ZEAMMB73_Zm00001d046600, Proteasome subunit beta type in Zea mays [A0A1D6P3Y9]

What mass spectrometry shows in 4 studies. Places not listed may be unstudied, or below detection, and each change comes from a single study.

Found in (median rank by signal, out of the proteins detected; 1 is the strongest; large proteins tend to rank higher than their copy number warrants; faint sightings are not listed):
- root; rank 940 of 3700 (2 studies, 730 to 1100)
- leaf; rank 670 of 1700 (1 study)
- root (Zea mays with Herbaspirillum seropedicae); rank 550 of 1000 (1 study)